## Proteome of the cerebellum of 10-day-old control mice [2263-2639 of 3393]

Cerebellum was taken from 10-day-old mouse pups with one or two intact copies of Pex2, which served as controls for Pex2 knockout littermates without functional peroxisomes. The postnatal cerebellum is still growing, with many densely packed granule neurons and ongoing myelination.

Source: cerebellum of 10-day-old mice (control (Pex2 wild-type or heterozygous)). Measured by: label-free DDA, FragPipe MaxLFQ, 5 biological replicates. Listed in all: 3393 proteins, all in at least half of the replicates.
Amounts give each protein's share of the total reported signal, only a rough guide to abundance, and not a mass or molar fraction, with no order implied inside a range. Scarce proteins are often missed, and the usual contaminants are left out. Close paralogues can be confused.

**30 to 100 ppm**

| symbol | protein |
| --- | --- |
| Abraxas2 | BRISC complex subunit Abraxas 2 |
| Acadsb | Short/branched chain specific acyl-CoA dehydrogenase, mitochondrial |
| Acbd3 | Golgi resident protein GCP60 |
| Adprs | ADP-ribosylhydrolase ARH3 |
| Adrm1 | Proteasomal ubiquitin receptor ADRM1 |
| Afap1 | Actin filament-associated protein 1 |
| Agpat4 | 1-acyl-sn-glycerol-3-phosphate acyltransferase delta |
| Aip | AH receptor-interacting protein |
| Ak3 | GTP:AMP phosphotransferase AK3, mitochondrial |
| Akt3 | RAC-gamma serine/threonine-protein kinase |
| Aldh1a1 | Aldehyde dehydrogenase 1A1 |
| Anxa3 | Annexin A3 |
| Apba1 | Amyloid-beta A4 precursor protein-binding family A member 1 |
| Appl2 | DCC-interacting protein 13-beta |
| Arfgef1 | Brefeldin A-inhibited guanine nucleotide-exchange protein 1 |
| Arfgef3 | Brefeldin A-inhibited guanine nucleotide-exchange protein 3 |
| Armc6 | Armadillo repeat-containing protein 6 |
| Arpin | Arpin |
| Asap2 | Arf-GAP with SH3 domain, ANK repeat and PH domain-containing protein 2 |
| Astn2 | Astrotactin-2 |
| Atcay | Caytaxin |
| Atg7 | Ubiquitin-like modifier-activating enzyme ATG7 |
| Atg9a | Autophagy-related protein 9A |
| Atl1 | Atlastin-1 |
| Atp2a3 | Sarcoplasmic/endoplasmic reticulum calcium ATPase 3 |
| Avl9 | Late secretory pathway protein AVL9 homolog |
| Bccip | BRCA2 and CDKN1A-interacting protein |
| Bckdhb | 2-oxoisovalerate dehydrogenase subunit beta, mitochondrial |
| Bles03 | UPF0696 protein C11orf68 homolog |
| Bsn | Protein bassoon |
| Cacna1a | Voltage-dependent P/Q-type calcium channel subunit alpha-1A |
| Camkk2 | Calcium/calmodulin-dependent protein kinase kinase 2 |
| Cand2 | Cullin-associated NEDD8-dissociated protein 2 |
| Capns1 | Calpain small subunit 1 |
| Carmil2 | Capping protein, Arp2/3 and myosin-I linker protein 2 |
| Ccdc124 | Coiled-coil domain-containing protein 124 |
| Ccdc88a | Girdin |
| Ccs | Copper chaperone for superoxide dismutase |
| Cdc42bpa | Serine/threonine-protein kinase MRCK alpha |
| Champ1 | Chromosome alignment-maintaining phosphoprotein 1 |
| Chchd6 | MICOS complex subunit Mic25 |
| Cherp | Calcium homeostasis endoplasmic reticulum protein |
| Chn2 | Beta-chimaerin |
| Col4a2 | Collagen alpha-2(IV) chain |
| Comt | Catechol O-methyltransferase |
| Cops7b | COP9 signalosome complex subunit 7b |
| Coro7 | Coronin-7 |
| Cpsf3 | Cleavage and polyadenylation specificity factor subunit 3 |
| Ctsz | Cathepsin Z |
| Cyb5a | Cytochrome b5 |
| Cyp46a1 | Cholesterol 24-hydroxylase |
| Dap3 | Small ribosomal subunit protein mS29 |
| Dctn3 | Dynactin subunit 3 |
| Dhx30 | ATP-dependent RNA helicase DHX30 |
| Dis3l2 | DIS3-like exonuclease 2 |
| Dnaja3 | DnaJ homolog subfamily A member 3, mitochondrial |
| Dnajb4 | DnaJ homolog subfamily B member 4 |
| Dnajb6 | DnaJ homolog subfamily B member 6 |
| Dnajc3 | DnaJ homolog subfamily C member 3 |
| Dock7 | Dedicator of cytokinesis protein 7 |
| Dpf3 | Zinc finger protein DPF3 |
| Dtna | Dystrobrevin alpha |
| Dus3l | tRNA-dihydrouridine(47) synthase [NAD(P)(+)]-like |
| Eif4g3 | Eukaryotic translation initiation factor 4 gamma 3 |
| Ermp1 | Endoplasmic reticulum metallopeptidase 1 |
| Ethe1 | Persulfide dioxygenase ETHE1, mitochondrial |
| Exoc8 | Exocyst complex component 8 |
| Fads1 | Acyl-CoA (8-3)-desaturase |
| Fam107b | Protein FAM107B |
| Fam114a2 | Protein FAM114A2 |
| Fam171a2 | Protein FAM171A2 |
| Fbll1 | RNA 2'-O-methyltransferase FBLL1 |
| Fez1 | Fasciculation and elongation protein zeta-1 |
| Flot1 | Flotillin-1 |
| Fmnl2 | Formin-like protein 2 |
| Fnta | Protein farnesyltransferase/geranylgeranyltransferase type-1 subunit alpha |
| Frrs1l | DOMON domain-containing protein FRRS1L |
| Fry | Protein furry homolog |
| Gcdh | Glutaryl-CoA dehydrogenase, mitochondrial |
| Gigyf2 | GRB10-interacting GYF protein 2 |
| Gnb4 | Guanine nucleotide-binding protein subunit beta-4 |
| Gnl1 | Guanine nucleotide-binding protein-like 1 |
| Golga2 | Golgin subfamily A member 2 |
| Grhpr | Glyoxylate reductase/hydroxypyruvate reductase |
| Gripap1 | GRIP1-associated protein 1 |
| H2-D1 | H-2 class I histocompatibility antigen, D-B alpha chain |
| Hexb | Beta-hexosaminidase subunit beta |
| Hexim1 | Protein HEXIM1 |
| Hip1 | Huntingtin-interacting protein 1 |
| Homer1 | Homer protein homolog 1 |
| Iglon5 | IgLON family member 5 |
| Impdh1 | Inosine-5'-monophosphate dehydrogenase 1 |
| Iws1 | Protein IWS1 homolog |
| Kcnj6 | G protein-activated inward rectifier potassium channel 2 |
| Khdrbs2 | KH domain-containing, RNA-binding, signal transduction-associated protein 2 |
| Kiaa0513 | Uncharacterized protein KIAA0513 |
| Kif21b | Kinesin-like protein KIF21B |
| Kif3a | Kinesin-like protein KIF3A |
| Kng1 | Kininogen-1 |
| Kpna6 | Importin subunit alpha-7 |
| Larp1 | La-related protein 1 |
| Lss | Lanosterol synthase |
| Mab21l1 | Putative nucleotidyltransferase MAB21L1 |
| Maz | Myc-associated zinc finger protein |
| Me2 | NAD-dependent malic enzyme, mitochondrial |
| Memo1 | Protein MEMO1 |
| Mff | Mitochondrial fission factor |
| Mgll | Monoglyceride lipase |
| Mia3 | Transport and Golgi organization protein 1 homolog |
| Mmut | Methylmalonyl-CoA mutase, mitochondrial |
| Mpdu1 | Mannose-P-dolichol utilization defect 1 protein |
| Mrpl41 | Large ribosomal subunit protein mL41 |
| Msh6 | DNA mismatch repair protein Msh6 |
| Mtcl1 | Microtubule cross-linking factor 1 |
| Mtor | Serine/threonine-protein kinase mTOR |
| Mvk | Mevalonate kinase |
| Myo6 | Unconventional myosin-VI |
| Nadk2 | NAD kinase 2, mitochondrial |
| Ncbp2 | Nuclear cap-binding protein subunit 2 |
| Nck1 | SH2/SH3 adapter protein Nck1 |
| Nes | Nestin |
| Nmt2 | Glycylpeptide N-tetradecanoyltransferase 2 |
| Npl | N-acetylneuraminate lyase |
| Nrxn2 | Neurexin-2 |
| Ntrk2 | BDNF/NT-3 growth factors receptor |
| Nudt2 | Bis(5'-nucleosyl)-tetraphosphatase [asymmetrical] |
| Nxf1 | Nuclear RNA export factor 1 |
| Omg | Oligodendrocyte-myelin glycoprotein |
| Osgep | tRNA N6-adenosine threonylcarbamoyltransferase |
| Pacsin2 | Protein kinase C and casein kinase substrate in neurons protein 2 |
| Parva | Alpha-parvin |
| Pax6 | Paired box protein Pax-6 |
| Pcbp4 | Poly(rC)-binding protein 4 |
| Pck2 | Phosphoenolpyruvate carboxykinase [GTP], mitochondrial |
| Pclo | Protein piccolo |
| Pcyt2 | Ethanolamine-phosphate cytidylyltransferase |
| Pde1b | Dual specificity calcium/calmodulin-dependent 3',5'-cyclic nucleotide phosphodiesterase 1B |
| Pde1c | Dual specificity calcium/calmodulin-dependent 3',5'-cyclic nucleotide phosphodiesterase 1C |
| Pdlim3 | PDZ and LIM domain protein 3 |
| Pelp1 | Proline-, glutamic acid- and leucine-rich protein 1 |
| Pfdn6 | Prefoldin subunit 6 |
| Pgls | 6-phosphogluconolactonase |
| Pip4k2a | Phosphatidylinositol 5-phosphate 4-kinase type-2 alpha |
| Pitpnc1 | Cytoplasmic phosphatidylinositol transfer protein 1 |
| Plekho2 | Pleckstrin homology domain-containing family O member 2 |
| Plpbp | Pyridoxal phosphate homeostasis protein |
| Pmpca | Mitochondrial-processing peptidase subunit alpha |
| Poldip2 | Polymerase delta-interacting protein 2 |
| Ppp1r12a | Protein phosphatase 1 regulatory subunit 12A |
| Ppp1r2 | Protein phosphatase inhibitor 2 |
| Ppp4c | Serine/threonine-protein phosphatase 4 catalytic subunit |
| Ppp4r3a | Serine/threonine-protein phosphatase 4 regulatory subunit 3A |
| Ppwd1 | Peptidylprolyl isomerase domain and WD repeat-containing protein 1 |
| Preb | Guanine nucleotide-exchange factor SEC12 |
| Prkce | Protein kinase C epsilon type |
| Prp4k | Serine/threonine-protein kinase PRP4 homolog |
| Psd2 | PH and SEC7 domain-containing protein 2 |
| Psmg3 | Proteasome assembly chaperone 3 |
| Psph | Phosphoserine phosphatase |
| Ptgr3 | Prostaglandin reductase-3 |
| Ptp4a2 | Protein tyrosine phosphatase type IVA 2 |
| Pum1 | Pumilio homolog 1 |
| Purg | Purine-rich element-binding protein gamma |
| Rab23 | Ras-related protein Rab-23 |
| Rab33b | Ras-related protein Rab-33B |
| Rab39b | Ras-related protein Rab-39B |
| Rabgap1 | Rab GTPase-activating protein 1 |
| Rap1gap | Rap1 GTPase-activating protein 1 |
| Raver1 | Ribonucleoprotein PTB-binding 1 |
| Rbm10 | RNA-binding protein 10 |
| Rbm4b | RNA-binding protein 4B |
| Rdh11 | Retinol dehydrogenase 11 |
| Rhog | Rho-related GTP-binding protein RhoG |
| Rnf14 | E3 ubiquitin-protein ligase RNF14 |
| Rnf20 | E3 ubiquitin-protein ligase BRE1A |
| Rnh1 | Ribonuclease inhibitor |
| Rpa2 | Replication protein A 32 kDa subunit |
| Rragc | Ras-related GTP-binding protein C |
| Rsl1d1 | Ribosomal L1 domain-containing protein 1 |
| Rtf1 | RNA polymerase-associated protein RTF1 homolog |
| Sbno1 | Protein strawberry notch homolog 1 |
| Scamp2 | Secretory carrier-associated membrane protein 2 |
| Scn2a | Sodium channel protein type 2 subunit alpha |
| Sdf2 | Stromal cell-derived factor 2 |
| Seh1l | Nucleoporin SEH1 |
| Sema4d | Semaphorin-4D |
| Sema7a | Semaphorin-7A |
| Sestd1 | SEC14 domain and spectrin repeat-containing protein 1 |
| Slc27a1 | Long-chain fatty acid transport protein 1 |
| Slc6a17 | Sodium-dependent neutral amino acid transporter SLC6A17 |
| Slirp | SRA stem-loop-interacting RNA-binding protein, mitochondrial |
| Sltm | SAFB-like transcription modulator |
| Sorl1 | Sortilin-related receptor |
| Sp3 | Transcription factor Sp3 |
| Spcs3 | Signal peptidase complex subunit 3 |
| Sptb | Spectrin beta chain, erythrocytic |
| Srgap1 | SLIT-ROBO Rho GTPase-activating protein 1 |
| Srp54 | Signal recognition particle subunit SRP54 |
| Strn4 | Striatin-4 |
| Stxbp5 | Syntaxin-binding protein 5 |
| Stxbp5l | Syntaxin-binding protein 5-like |
| Sugp2 | SURP and G-patch domain-containing protein 2 |
| Sun2 | SUN domain-containing protein 2 |
| Supv3l1 | ATP-dependent RNA helicase SUPV3L1, mitochondrial |
| Tbl2 | Transducin beta-like protein 2 |
| Tkfc | Triokinase/FMN cyclase |
| Tsc2 | Tuberin |
| Tsr2 | Pre-rRNA-processing protein TSR2 homolog |
| Tubg1 | Tubulin gamma-1 chain |
| Ublcp1 | Ubiquitin-like domain-containing CTD phosphatase 1 |
| Umps | Uridine 5'-monophosphate synthase |
| Usp15 | Ubiquitin carboxyl-terminal hydrolase 15 |
| Usp47 | Ubiquitin carboxyl-terminal hydrolase 47 |
| Vmp1 | Vacuole membrane protein 1 |
| Vps35l | VPS35 endosomal protein-sorting factor-like |
| Vps4b | Vacuolar protein sorting-associated protein 4B |
| Vti1b | Vesicle transport through interaction with t-SNAREs homolog 1B |
| Vwa5a | von Willebrand factor A domain-containing protein 5A |
| Wasl | Actin nucleation-promoting factor WASL |
| Wdfy1 | WD repeat and FYVE domain-containing protein 1 |
| Wdr33 | pre-mRNA 3' end processing protein WDR33 |
| Zc3h15 | Zinc finger CCCH domain-containing protein 15 |
| Zc3h4 | Zinc finger CCCH domain-containing protein 4 |
| Znf638 | Zinc finger protein 638 |
| Zranb2 | Zinc finger Ran-binding domain-containing protein 2 |

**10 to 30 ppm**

| gene | protein name |
| --- | --- |
| Abcb7 | Iron-sulfur clusters transporter ABCB7, mitochondrial |
| Ablim1 | Actin-binding LIM protein 1 |
| Acot3 | Acyl-coenzyme A thioesterase 3 |
| Adam10 | Disintegrin and metalloproteinase domain-containing protein 10 |
| Adi1 | Acireductone dioxygenase |
| Afp | Alpha-fetoprotein |
| Ahdc1 | Transcription factor Gibbin |
| Akr1b7 | Aldo-keto reductase family 1 member B7 |
| Aldh1l2 | Mitochondrial 10-formyltetrahydrofolate dehydrogenase |
| Alg5 | Dolichyl-phosphate beta-glucosyltransferase |
| Anks1a | Ankyrin repeat and SAM domain-containing protein 1A |
| Ap1s2 | AP-1 complex subunit sigma-2 |
| Arhgap26 | Rho GTPase-activating protein 26 |
| Arih1 | E3 ubiquitin-protein ligase ARIH1 |
| Asah1 | Acid ceramidase |
| Birc6 | Dual E2 ubiquitin-conjugating enzyme/E3 ubiquitin-protein ligase BIRC6 |
| Bltp3b | Bridge-like lipid transfer protein family member 3B |
| Brsk1 | Serine/threonine-protein kinase BRSK1 |
| Camsap2 | Calmodulin-regulated spectrin-associated protein 2 |
| Cap2 | Adenylyl cyclase-associated protein 2 |
| Cavin1 | Caveolae-associated protein 1 |
| Cdk1 | Cyclin-dependent kinase 1 |
| Celf4 | CUGBP Elav-like family member 4 |
| Clstn1 | Calsyntenin-1 |
| Clu | Clusterin |
| Cog2 | Conserved oligomeric Golgi complex subunit 2 |
| Cops8 | COP9 signalosome complex subunit 8 |
| Cp | Ceruloplasmin |
| Cpsf1 | Cleavage and polyadenylation specificity factor subunit 1 |
| Cpt1a | Carnitine O-palmitoyltransferase 1, liver isoform |
| Crtc1 | CREB-regulated transcription coactivator 1 |
| Csad | Cysteine sulfinic acid decarboxylase |
| Cstf1 | Cleavage stimulation factor subunit 1 |
| Cstf3 | Cleavage stimulation factor subunit 3 |
| Dhrs1 | Dehydrogenase/reductase SDR family member 1 |
| Dhrs4 | Dehydrogenase/reductase SDR family member 4 |
| Dhrs7b | Dehydrogenase/reductase SDR family member 7B |
| Dhx29 | ATP-dependent RNA helicase DHX29 |
| Dis3 | Exosome complex exonuclease RRP44 |
| Dmap1 | DNA methyltransferase 1-associated protein 1 |
| Dmd | Dystrophin |
| Dock1 | Dedicator of cytokinesis protein 1 |
| Dpp8 | Dipeptidyl peptidase 8 |
| Ednrb | Endothelin receptor type B |
| Eipr1 | EARP and GARP complex-interacting protein 1 |
| Enah | Protein enabled homolog |
| Epn2 | Epsin-2 |
| Eps8l2 | Epidermal growth factor receptor kinase substrate 8-like protein 2 |
| Exoc2 | Exocyst complex component 2 |
| Fnbp1l | Formin-binding protein 1-like |
| Frg1 | Protein FRG1 |
| Gabrb3 | Gamma-aminobutyric acid receptor subunit beta-3 |
| Gamt | Guanidinoacetate N-methyltransferase |
| Gbe1 | 1,4-alpha-glucan-branching enzyme |
| Get1 | Guided entry of tail-anchored proteins factor 1 |
| Gfpt1 | Glutamine--fructose-6-phosphate aminotransferase [isomerizing] 1 |
| Gga1 | ADP-ribosylation factor-binding protein GGA1 |
| Gipc1 | PDZ domain-containing protein GIPC1 |
| Gmds | GDP-mannose 4,6 dehydratase |
| Gpt2 | Alanine aminotransferase 2 |
| Gpx7 | Glutathione peroxidase 7 |
| Guk1 | Guanylate kinase |
| Hat1 | Histone acetyltransferase type B catalytic subunit |
| Hpx | Hemopexin |
| Hsd11b1 | 11-beta-hydroxysteroid dehydrogenase 1 |
| Hsd17b8 | (3R)-3-hydroxyacyl-CoA dehydrogenase |
| Hspa14 | Heat shock 70 kDa protein 14 |
| Htra2 | Serine protease HTRA2, mitochondrial |
| Igbp1 | Immunoglobulin-binding protein 1 |
| Insr | Insulin receptor |
| Itih2 | Inter-alpha-trypsin inhibitor heavy chain H2 |
| Kbtbd11 | Kelch repeat and BTB domain-containing protein 11 |
| Kifap3 | Kinesin-associated protein 3 |
| Lactb | Serine beta-lactamase-like protein LACTB, mitochondrial |
| Lrrc40 | Leucine-rich repeat-containing protein 40 |
| Lyar | Cell growth-regulating nucleolar protein |
| Magt1 | Dolichyl-diphosphooligosaccharide--protein glycosyltransferase subunit MAGT1 |
| Mapk9 | Mitogen-activated protein kinase 9 |
| Mccc1 | Methylcrotonoyl-CoA carboxylase subunit alpha, mitochondrial |
| Metap1 | Methionine aminopeptidase 1 |
| Mprip | Myosin phosphatase Rho-interacting protein |
| Mrrf | Ribosome-recycling factor, mitochondrial |
| Mrto4 | mRNA turnover protein 4 homolog |
| Msh2 | DNA mismatch repair protein Msh2 |
| Mtfr1l | Mitochondrial fission regulator 1-like |
| Mtss2 | Protein MTSS 2 |
| Ndufs5 | NADH dehydrogenase [ubiquinone] iron-sulfur protein 5 |
| Nfu1 | NFU1 iron-sulfur cluster scaffold homolog, mitochondrial |
| Nlgn2 | Neuroligin-2 |
| Nme3 | Nucleoside diphosphate kinase 3 |
| Nudcd2 | NudC domain-containing protein 2 |
| Nup50 | Nuclear pore complex protein Nup50 |
| Nup98 | Nuclear pore complex protein Nup98-Nup96 |
| Pacs2 | Phosphofurin acidic cluster sorting protein 2 |
| Pag1 | Phosphoprotein associated with glycosphingolipid-enriched microdomains 1 |
| Pbrm1 | Protein polybromo-1 |
| Pcdhga4 | Protocadherin gamma-A4 |
| Pcif1 | mRNA (2'-O-methyladenosine-N(6)-)-methyltransferase |
| Pdcd4 | Programmed cell death protein 4 |
| Pde4d | 3',5'-cyclic-AMP phosphodiesterase 4D |
| Pip4k2c | Phosphatidylinositol 5-phosphate 4-kinase type-2 gamma |
| Plcb3 | 1-phosphatidylinositol 4,5-bisphosphate phosphodiesterase beta-3 |
| Plcd1 | 1-phosphatidylinositol 4,5-bisphosphate phosphodiesterase delta-1 |
| Plekhd1 | Pleckstrin homology domain-containing family D member 1 |
| Plxna1 | Plexin-A1 |
| Pogz | Pogo transposable element with ZNF domain |
| Polr2c | DNA-directed RNA polymerase II subunit RPB3 |
| Ppp1r18 | Phostensin |
| Ppp4r2 | Serine/threonine-protein phosphatase 4 regulatory subunit 2 |
| Prpf3 | U4/U6 small nuclear ribonucleoprotein Prp3 |
| Psmf1 | Proteasome inhibitor PI31 subunit |
| Ptges2 | Prostaglandin E synthase 2 |
| Ptn | Pleiotrophin |
| Rab12 | Ras-related protein Rab-12 |
| Rbm15 | RNA-binding protein 15 |
| Rbm26 | RNA-binding protein 26 |
| Samd14 | Sterile alpha motif domain-containing protein 14 |
| Sdf2l1 | Stromal cell-derived factor 2-like protein 1 |
| Selenoh | Selenoprotein H |
| Serpini1 | Neuroserpin |
| Shank2 | SH3 and multiple ankyrin repeat domains protein 2 |
| Shisa6 | Protein shisa-6 |
| Smarcc1 | SWI/SNF complex subunit SMARCC1 |
| Smc4 | Structural maintenance of chromosomes protein 4 |
| Snx4 | Sorting nexin-4 |
| Sort1 | Sortilin |
| Spast | Spastin |
| Sqstm1 | Sequestosome-1 |
| Stim1 | Stromal interaction molecule 1 |
| Sympk | Symplekin |
| Syne1 | Nesprin-1 |
| Taok1 | Serine/threonine-protein kinase TAO1 |
| Tbl1xr1 | F-box-like/WD repeat-containing protein TBL1XR1 |
| Tcof1 | Treacle protein |
| Thoc1 | THO complex subunit 1 |
| Thoc2 | THO complex subunit 2 |
| Tnpo3 | Transportin-3 |
| Tns3 | Tensin-3 |
| Toe1 | Target of EGR1 protein 1 |
| Top3b | DNA topoisomerase 3-beta-1 |
| Trim33 | E3 ubiquitin-protein ligase TRIM33 |
| Trrap | Transformation/transcription domain-associated protein |
| Ttc9 | Tetratricopeptide repeat protein 9A |
| Ubxn4 | UBX domain-containing protein 4 |
| Vash1 | Tubulinyl-Tyr carboxypeptidase 1 |
| Vcpip1 | Deubiquitinating protein VCPIP1 |
| Vps16 | Vacuolar protein sorting-associated protein 16 homolog |
| Vps45 | Vacuolar protein sorting-associated protein 45 |
| Xrcc6 | X-ray repair cross-complementing protein 6 |
| Yif1b | Protein YIF1B |
| Zbtb20 | Zinc finger and BTB domain-containing protein 20 |
| Znf385a | Zinc finger protein 385A |